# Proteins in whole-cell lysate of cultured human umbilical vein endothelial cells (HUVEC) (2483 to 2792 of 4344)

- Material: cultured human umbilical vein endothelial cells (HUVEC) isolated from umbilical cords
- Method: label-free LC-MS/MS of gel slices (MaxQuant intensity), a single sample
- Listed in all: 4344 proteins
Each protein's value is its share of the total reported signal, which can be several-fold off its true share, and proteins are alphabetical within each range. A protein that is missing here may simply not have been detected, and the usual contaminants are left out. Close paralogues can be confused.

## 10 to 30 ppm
Protein AATF (AATF) [Q9NY61]; Putative protein-lysine deacylase ABHD14B (ABHD14B) [Q96IU4]; Actin-related protein 10 (ACTR10) [Q9NZ32]; Beta-centractin (ACTR1B) [P42025]; Protein ELYS (AHCTF1) [Q8WYP5]; Dolichyl-phosphate beta-glucosyltransferase (ALG5) [Q9Y673]; AP-1 complex subunit gamma-like 2 (AP1G2) [O75843]; Amyloid beta precursor protein binding family B member 2 (APBB2) [Q92870]; MICOS complex subunit MIC26 (APOO) [Q9BUR5]; Amyloid-beta precursor protein (APP) [P05067]; Arfaptin-2 (ARFIP2) [P53365]; AT-rich interactive domain-containing protein 1A (ARID1A) [O14497]; Arf-GAP with SH3 domain, ANK repeat and PH domain-containing protein 1 (ASAP1) [Q9ULH1]; Activating signal cointegrator 1 complex subunit 1 (ASCC1) [Q8N9N2]; ATPase family AAA domain-containing protein 3B (ATAD3B) [Q5T9A4]; Ubiquitin-like-conjugating enzyme ATG3 (ATG3) [Q9NT62]; ATP synthase F(0) complex subunit f, mitochondrial (ATP5MF) [P56134]; Attractin (ATRN) [O75882]; BRISC and BRCA1-A complex member 2 (BABAM2) [Q9NXR7]; Mitochondrial chaperone BCS1 (BCS1L) [Q9Y276]; Dehydrogenase/reductase SDR family member 6 (BDH2) [Q9BUT1]; Protein bicaudal C homolog 1 (BICC1) [Q9H694]; BH3-interacting domain death agonist (BID) [P55957]; Dual E2 ubiquitin-conjugating enzyme/E3 ubiquitin-protein ligase BIRC6 (BIRC6) [Q9NR09]; Bone morphogenetic protein 1 (BMP1) [P13497]; BRO1 domain-containing protein BROX (BROX) [Q5VW32]; ADP-ribosyl cyclase/cyclic ADP-ribose hydrolase 2 (BST1) [Q10588].
Protein BUD31 homolog (BUD31) [P41223]; Caspase-6 (CASP6) [P55212]; Coiled-coil and C2 domain-containing protein 1A (CC2D1A) [Q6P1N0]; Coiled-coil domain-containing protein 25 (CCDC25) [Q86WR0]; Ubiquitin-conjugating enzyme E2 R1 (CDC34) [P49427]; Cdc42 effector protein 1 (CDC42EP1) [Q00587]; CDP-diacylglycerol--inositol 3-phosphatidyltransferase (CDIPT) [O14735]; Cyclin-dependent kinase 11A (CDK11A/CDK11B) [Q9UQ88]; CUGBP Elav-like family member 1 (CELF1) [Q92879]; Cell surface hyaluronidase CEMIP2 (CEMIP2) [Q9UHN6]; CGG triplet repeat-binding protein 1 (CGGBP1) [Q9UFW8]; Charged multivesicular body protein 1a (CHMP1A) [Q9HD42]; Charged multivesicular body protein 6 (CHMP6) [Q96FZ7]; Probable cytosolic iron-sulfur protein assembly protein CIAO1 (CIAO1) [O76071]; CLIP-associating protein 1 (CLASP1) [Q7Z460]; CLIP-associating protein 2 (CLASP2) [O75122]; COX assembly mitochondrial protein homolog (CMC1) [Q7Z7K0]; CCR4-NOT transcription complex subunit 9 (CNOT9) [Q92600]; Conserved oligomeric Golgi complex subunit 2 (COG2) [Q14746]; Conserved oligomeric Golgi complex subunit 7 (COG7) [P83436]; Coatomer subunit gamma-2 (COPG2) [Q9UBF2]; Coronin-7 (CORO7) [P57737]; Cytochrome c oxidase assembly protein COX20, mitochondrial (COX20) [Q5RI15]; Cytochrome c oxidase subunit 7A2, mitochondrial (COX7A2) [P14406]; Cytoplasmic polyadenylation element-binding protein 4 (CPEB4) [Q17RY0]; Cleavage and polyadenylation specificity factor subunit 3 (CPSF3) [Q9UKF6]; Cleavage and polyadenylation specificity factor subunit 7 (CPSF7) [Q8N684].
Tyrosine-protein kinase CSK (CSK) [P41240]; Uncharacterized protein CXorf38 (CXorf38) [Q8TB03]; Cytochrome b5 (CYB5A) [P00167]; Dynactin subunit 5 (DCTN5) [Q9BTE1]; Dynactin subunit 6 (DCTN6) [O00399]; DCN1-like protein 1 (DCUN1D1) [Q96GG9]; Deoxyribose-phosphate aldolase (DERA) [Q9Y315]; 7-dehydrocholesterol reductase (DHCR7) [Q9UBM7]; Disks large-associated protein 4 (DLGAP4) [Q9Y2H0]; DnaJ homolog subfamily C member 1 (DNAJC1) [Q96KC8]; Dynamin-binding protein (DNMBP) [Q6XZF7]; Aspartyl aminopeptidase (DNPEP) [Q9ULA0]; 5-hydroxymethyl-dUMP N-hydrolase (DNPH1) [O43598]; Protein DPCD (DPCD) [Q9BVM2]; Protein Dr1 (DR1) [Q01658]; E3 ubiquitin-protein ligase DTX3L (DTX3L) [Q8TDB6]; Protein ecdysoneless homolog (ECD) [O95905]; Enoyl-CoA delta isomerase 1, mitochondrial (ECI1) [P42126]; Eukaryotic translation initiation factor 4E type 2 (EIF4E2) [O60573]; Eukaryotic translation initiation factor 4 gamma 3 (EIF4G3) [O43432]; Engulfment and cell motility protein 2 (ELMO2) [Q96JJ3]; Very long chain fatty acid elongase 1 (ELOVL1) [Q9BW60]; Epidermal growth factor receptor substrate 15-like 1 (EPS15L1) [Q9UBC2]; Endoplasmic reticulum-Golgi intermediate compartment protein 2 (ERGIC2) [Q96RQ1]; Exocyst complex component 6B (EXOC6B) [Q9Y2D4]; Exocyst complex component 8 (EXOC8) [Q8IYI6]; Exosome complex component CSL4 (EXOSC1) [Q9Y3B2].
Exosome complex component MTR3 (EXOSC6) [Q5RKV6]; Coagulation factor X (F10) [P00742]; Acyl-CoA 6-desaturase (FADS2) [O95864]; FAS-associated factor 1 (FAF1) [Q9UNN5]; F-box/LRR-repeat protein 18 (FBXL18) [Q96ME1]; FHF complex subunit HOOK interacting protein 2A (FHIP2A) [Q5W0V3]; Leucine-rich repeat transmembrane protein FLRT2 (FLRT2) [O43155]; Fibronectin type-III domain-containing protein 3A (FNDC3A) [Q9Y2H6]; Focadhesin (FOCAD) [Q5VW36]; Transcriptional repressor p66-beta (GATAD2B) [Q8WXI9]; Glutaryl-CoA dehydrogenase, mitochondrial (GCDH) [Q92947]; Growth/differentiation factor 15 (GDF15) [Q99988]; D-glucuronyl C5-epimerase (GLCE) [O94923]; Glutaredoxin-1 (GLRX) [P35754]; Guanine nucleotide-binding protein-like 1 (GNL1) [P36915]; Glucosamine-6-phosphate deaminase 1 (GNPDA1) [P46926]; Golgi SNAP receptor complex member 1 (GOSR1) [O95249]; Gephyrin (GPHN) [Q9NQX3]; General transcription factor IIF subunit 2 (GTF2F2) [P13984]; GTP-binding protein 1 (GTPBP1) [O00178]; Holocytochrome c-type synthase (HCCS) [P53701]; Heme-binding protein 1 (HEBP1) [Q9NRV9]; E3 ubiquitin-protein ligase HECTD3 (HECTD3) [Q5T447]; Beta-hexosaminidase subunit alpha (HEXA) [P06865]; Huntingtin-interacting protein 1-related protein (HIP1R) [O75146]; Porphobilinogen deaminase (HMBS) [P08397]; Hydroxymethylglutaryl-CoA lyase, mitochondrial (HMGCL) [P35914].
Non-histone chromosomal protein HMG-17 (HMGN2/HMGN3) [P05204]; HCLS1-binding protein 3 (HS1BP3) [Q53T59]; Heat shock 70 kDa protein 14 (HSPA14) [Q0VDF9]; Protein HTATIP2 (HTATIP2) [Q9BUP3]; Putative hydroxypyruvate isomerase (HYI) [Q5T013]; Isoamyl acetate-hydrolyzing esterase 1 homolog (IAH1) [Q2TAA2]; Ras GTPase-activating-like protein IQGAP3 (IQGAP3) [Q86VI3]; Integrin beta-5 (ITGB5) [P18084]; Intersectin-1 (ITSN1) [Q15811]; Kinesin-like protein KIF1B (KIF1B) [O60333]; KRR1 small subunit processome component homolog (KRR1) [Q13601]; Ragulator complex protein LAMTOR2 (LAMTOR2) [Q9Y2Q5]; Ragulator complex protein LAMTOR4 (LAMTOR4) [Q0VGL1]; LanC-like protein 2 (LANCL2) [Q9NS86]; La-related protein 4B (LARP4B) [Q92615]; Lipopolysaccharide-binding protein (LBP) [P18428]; Inner nuclear membrane protein Man1 (LEMD3) [Q9Y2U8]; RNA polymerase-associated protein LEO1 (LEO1) [Q8WVC0]; Lysophosphatidylcholine acyltransferase 1 (LPCAT1) [Q8NF37]; Lipopolysaccharide-responsive and beige-like anchor protein (LRBA) [P50851]; Protein LSM12 (LSM12) [Q3MHD2]; U6 snRNA-associated Sm-like protein LSm2 (LSM2) [Q9Y333]; Putative RNA-binding protein Luc7-like 1 (LUC7L) [Q9NQ29]; Luc7-like protein 3 (LUC7L3) [O95232]; Mitogen-activated protein kinase 9 (MAPK9/MAPK10/MAPK8) [P45984]; E3 ubiquitin-protein ligase MARCHF5 (MARCHF5) [Q9NX47]; Mini-chromosome maintenance complex-binding protein (MCMBP) [Q9BTE3].
Midasin (MDN1) [Q9NU22]; Mesoderm-specific transcript homolog protein (MEST) [Q5EB52]; Matrix Gla protein (MGP) [P08493]; Melanoma inhibitory activity protein 2 (MIA2) [Q96PC5]; Transport and Golgi organization protein 1 homolog (MIA3) [Q5JRA6]; Mannose-P-dolichol utilization defect 1 protein (MPDU1) [O75352]; Large ribosomal subunit protein bL19m (MRPL19) [P49406]; Large ribosomal subunit protein bL21m (MRPL21) [Q7Z2W9]; Large ribosomal subunit protein uL22m (MRPL22) [Q9NWU5]; Large ribosomal subunit protein bL28m (MRPL28) [Q13084]; Large ribosomal subunit protein mL40 (MRPL40) [Q9NQ50]; Large ribosomal subunit protein uL29m (MRPL47) [Q9HD33]; Large ribosomal subunit protein mL53 (MRPL53) [Q96EL3]; Small ribosomal subunit protein uS2m (MRPS2) [Q9Y399]; Small ribosomal subunit protein bS1m (MRPS28) [Q9Y2Q9]; Small ribosomal subunit protein uS5m (MRPS5) [P82675]; Ribosome-recycling factor, mitochondrial (MRRF) [Q96E11]; DNA mismatch repair protein Msh6 (MSH6) [P52701]; ATP synthase F(0) complex subunit 8 (MT-ATP8) [P03928]; Phosphatidylinositol-3,5-bisphosphate 3-phosphatase MTMR6 (MTMR6) [Q9Y217]; Poly(A) RNA polymerase, mitochondrial (MTPAP) [Q9NVV4]; c-Myc-binding protein (MYCBP) [Q99417]; Myosin light chain kinase, smooth muscle (MYLK) [Q15746]; NAD kinase 2, mitochondrial (NADK2) [Q4G0N4]; SH2/SH3 adapter protein NCK1 (NCK1) [P16333]; Nuclear receptor coactivator 5 (NCOA5) [Q9HCD5]; Nuclear receptor coactivator 7 (NCOA7) [Q8NI08].
Neuronal calcium sensor 1 (NCS1) [P62166]; Protein NDRG1 (NDRG1) [Q92597]; NADH dehydrogenase [ubiquinone] iron-sulfur protein 7, mitochondrial (NDUFS7) [O75251]; NADH dehydrogenase [ubiquinone] iron-sulfur protein 8, mitochondrial (NDUFS8) [O00217]; NADH dehydrogenase [ubiquinone] flavoprotein 3, mitochondrial (NDUFV3) [P56181]; Adaptin ear-binding coat-associated protein 2 (NECAP2) [Q9NVZ3]; Nuclear factor NF-kappa-B p105 subunit (NFKB1) [P19838]; Nucleoside diphosphate kinase 3 (NME3) [Q13232]; Nucleolar complex protein 2 homolog (NOC2L) [Q9Y3T9]; Polynucleotide 5'-hydroxyl-kinase NOL9 (NOL9) [Q5SY16]; Nitric oxide synthase-interacting protein (NOSIP) [Q9Y314]; COUP transcription factor 2 (NR2F2/NR2F1) [P24468]; Sterol-4-alpha-carboxylate 3-dehydrogenase, decarboxylating (NSDHL) [Q15738]; Cytosolic Fe-S cluster assembly factor NUBP1 (NUBP1) [P53384]; Nucleoporin NUP188 (NUP188) [Q5SRE5]; Nuclear pore complex protein Nup50 (NUP50) [Q9UKX7]; 2'-5'-oligoadenylate synthase 3 (OAS3) [Q9Y6K5]; Inositol polyphosphate 5-phosphatase OCRL (OCRL) [Q01968]; ORM1-like protein 3 (ORMDL3) [Q8N138]; Deubiquitinase OTUD6B (OTUD6B) [Q8N6M0]; Phosphofurin acidic cluster sorting protein 1 (PACS1) [Q6VY07]; Poly(A)-specific ribonuclease PARN (PARN) [O95453]; Beta-parvin (PARVB) [Q9HBI1]; Phosducin-like protein 3 (PDCL3) [Q9H2J4]; cGMP-inhibited 3',5'-cyclic phosphodiesterase 3A (PDE3A) [Q14432]; Protein pelota homolog (PELO) [Q9BRX2]; Peroxisomal biogenesis factor 19 (PEX19/DCAF8) [P40855].
Prefoldin subunit 4 (PFDN4) [Q9NQP4]; Pleckstrin homology-like domain family B member 2 (PHLDB2) [Q86SQ0]; 14 kDa phosphohistidine phosphatase (PHPT1) [Q9NRX4]; GPI-anchor transamidase component PIGS (PIGS) [Q96S52]; Pleiotropic regulator 1 (PLRG1) [O43660]; DNA-directed RNA polymerase I subunit RPA1 (POLR1A) [O95602]; DNA-directed RNA polymerase II subunit RPB3 (POLR2C) [P19387]; DNA-directed RNA polymerases I, II, and III subunit RPABC1 (POLR2E) [P19388]; DNA-directed RNA polymerase II subunit RPB7 (POLR2G) [P62487]; Peptidyl-prolyl cis-trans isomerase C (PPIC) [P45877]; Serine/threonine-protein phosphatase 2A 65 kDa regulatory subunit A beta isoform (PPP2R1B) [P30154]; Polyglutamine-binding protein 1 (PQBP1) [O60828]; Guanine nucleotide-exchange factor SEC12 (PREB) [Q9HCU5]; U4/U6 small nuclear ribonucleoprotein Prp31 (PRPF31) [Q8WWY3]; Phosphoribosyl pyrophosphate synthase-associated protein 1 (PRPSAP1) [Q14558]; Proteasome assembly chaperone 2 (PSMG2) [Q969U7]; Tyrosine-protein phosphatase non-receptor type 14 (PTPN14) [Q15678]; Pseudouridine-5'-phosphatase (PUDP) [Q08623]; Transcriptional activator protein Pur-alpha (PURA) [Q00577]; Pseudouridylate synthase 7 homolog (PUS7) [Q96PZ0]; Periodic tryptophan protein 2 homolog (PWP2) [Q15269]; Pyrroline-5-carboxylate reductase 2 (PYCR2) [Q96C36]; Pyrroline-5-carboxylate reductase 3 (PYCR3) [Q53H96]; Partner of Y14 and mago (PYM1) [Q9BRP8]; Uncharacterized protein FLJ45252 (Q6ZSR9); Sulfhydryl oxidase 2 (QSOX2) [Q6ZRP7]; Ras-related protein Rab-13 (RAB13) [P51153].
Ras-related protein Rab-9A (RAB9A) [P51151]; Double-strand-break repair protein rad21 homolog (RAD21) [O60216]; mRNA export factor RAE1 (RAE1) [P78406]; RNA-binding protein 10 (RBM10) [P98175]; RNA-binding protein 34 (RBM34) [P42696]; RNA-binding motif, single-stranded-interacting protein 1 (RBMS1/RBMS3) [P29558]; RNA-binding motif, single-stranded-interacting protein 2 (RBMS2) [Q15434]; Serine/threonine-protein kinase RIO3 (RIOK3) [O14730]; Receptor-interacting serine/threonine-protein kinase 1 (RIPK1) [Q13546]; Regulator of microtubule dynamics protein 1 (RMDN1) [Q96DB5]; E3 ubiquitin-protein ligase BRE1A (RNF20) [Q5VTR2]; Rho-associated protein kinase 1 (ROCK1) [Q13464]; Protein XRP2 (RP2) [O75695]; Ribosomal protein uL24-like (RPL26L1) [Q9UNX3]; Ras-related protein R-Ras2 (RRAS2) [P62070]; Ribosomal RNA-processing protein 7 homolog A (RRP7A) [Q9Y3A4]; Replication termination factor 2 (RTF2) [Q9BY42]; Scaffold attachment factor B1 (SAFB) [Q15424]; Secretory carrier-associated membrane protein 2 (SCAMP2) [O15127]; Retinoid-inducible serine carboxypeptidase (SCPEP1) [Q9HB40]; SEC14-like protein 2 (SEC14L2) [O76054]; Methanethiol oxidase (SELENBP1) [Q13228]; Selenoprotein S (SELENOS) [Q9BQE4]; N-sulphoglucosamine sulphohydrolase (SGSH) [P51688]; Endophilin-B2 (SH3GLB2) [Q9NR46]; Sigma non-opioid intracellular receptor 1 (SIGMAR1) [Q99720]; Mitochondrial glutamate carrier 1 (SLC25A22) [Q9H936].
Zinc transporter 7 (SLC30A7) [Q8NEW0]; Stromal membrane-associated protein 1 (SMAP1) [Q8IYB5]; SWI/SNF-related matrix-associated actin-dependent regulator of chromatin subfamily A member 4 (SMARCA4) [P51532]; SWI/SNF complex subunit SMARCC1 (SMARCC1) [Q92922]; Synaptosomal-associated protein 29 (SNAP29) [O95721]; SNARE-associated protein Snapin (SNAPIN) [O95295]; Sorting nexin-27 (SNX27) [Q96L92]; Sterol O-acyltransferase 1 (SOAT1) [P35610]; Vinexin (SORBS3) [O60504]; SPRY domain-containing protein 7 (SPRYD7) [Q5W111]; Signal recognition particle 19 kDa protein (SRP19) [P09132]; RNA polymerase II subunit A C-terminal domain phosphatase SSU72 (SSU72) [Q9NP77]; Signal transducing adapter molecule 1 (STAM) [Q92783]; StAR-related lipid transfer protein 9 (STARD9) [Q9P2P6]; Stromal interaction molecule 1 (STIM1) [Q13586]; Syntaxin-8 (STX8) [Q9UNK0]; Symplekin (SYMPK) [Q92797]; Synaptogyrin-2 (SYNGR2) [O43760]; Synaptojanin-2 (SYNJ2) [O15056]; Deoxyribonuclease TATDN1 (TATDN1) [Q6P1N9]; TBC1 domain family member 15 (TBC1D15) [Q8TC07]; TBC1 domain family member 23 (TBC1D23) [Q9NUY8]; V-type proton ATPase 116 kDa subunit a 3 (TCIRG1) [Q13488]; Treacle protein (TCOF1) [Q13428]; Transforming growth factor beta-1 proprotein (TGFB1) [P01137]; Mitochondrial import inner membrane translocase subunit Tim8 A (TIMM8A) [O60220]; Transmembrane protein 126A (TMEM126A) [Q9H061].
Transmembrane protein 205 (TMEM205) [Q6UW68]; Transmembrane protein 263 (TMEM263) [Q8WUH6]; Thioredoxin-related transmembrane protein 2 (TMX2) [Q9Y320]; TRAF2 and NCK-interacting protein kinase (TNIK) [Q9UKE5]; DNA topoisomerase 2-alpha (TOP2A) [P11388]; Torsin-1B (TOR1B) [O14657]; Thiopurine S-methyltransferase (TPMT) [P51580]; E3 ubiquitin-protein ligase TRIM47 (TRIM47) [Q96LD4]; E3 ubiquitin-protein ligase TRIM56 (TRIM56) [Q9BRZ2]; tRNA (guanine(26)-N(2))-dimethyltransferase (TRMT1) [Q9NXH9]; Multifunctional methyltransferase subunit TRM112-like protein (TRMT112) [Q9UI30]; tRNA (adenine(58)-N(1))-methyltransferase non-catalytic subunit TRM6 (TRMT6) [Q9UJA5]; Tetratricopeptide repeat protein 4 (TTC4) [O95801]; Tetratricopeptide repeat protein 9C (TTC9C) [Q8N5M4]; Gamma-tubulin complex component 2 (TUBGCP2) [Q9BSJ2]; Ubiquitin-associated protein 2 (UBAP2) [Q5T6F2]; Ubiquitin conjugation factor E4 B (UBE4B) [O95155]; Ubiquitin-like protein 5 (UBL5) [Q9BZL1]; Cytochrome b-c1 complex subunit 6, mitochondrial (UQCRH) [P07919]; Ubiquitin carboxyl-terminal hydrolase 47 (USP47) [Q96K76]; Ubiquitin carboxyl-terminal hydrolase 48 (USP48) [Q86UV5]; U3 small nucleolar RNA-associated protein 6 homolog (UTP6) [Q9NYH9]; Guanine nucleotide exchange factor VAV2 (VAV2) [P52735]; Vitamin K epoxide reductase complex subunit 1-like protein 1 (VKORC1L1) [Q8N0U8]; Vacuolar protein sorting-associated protein 33B (VPS33B) [Q9H267]; VPS35 endosomal protein-sorting factor-like (VPS35L) [Q7Z3J2]; Vacuolar protein sorting-associated protein 37A (VPS37A) [Q8NEZ2].
Vesicle transport through interaction with t-SNAREs homolog 1B (VTI1B) [Q9UEU0]; Actin-binding protein WASF2 (WASF2) [Q9Y6W5]; WD repeat-containing protein 11 (WDR11) [Q9BZH6]; WD repeat-containing protein 18 (WDR18) [Q9BV38]; WD repeat-containing protein 26 (WDR26) [Q9H7D7]; Methylosome protein WDR77 (WDR77) [Q9BQA1]; WD repeat-containing protein 82 (WDR82) [Q6UXN9]; Serine/threonine-protein kinase WNK1 (WNK1) [Q9H4A3]; Protein YIF1A (YIF1A) [O95070]; Zinc finger CCCH domain-containing protein 15 (ZC3H15) [Q8WU90]; Zinc finger CCCH domain-containing protein 7B (ZC3H7B) [Q9UGR2]; Zinc finger CCHC domain-containing protein 8 (ZCCHC8) [Q6NZY4]; Zinc finger Ran-binding domain-containing protein 2 (ZRANB2) [O95218].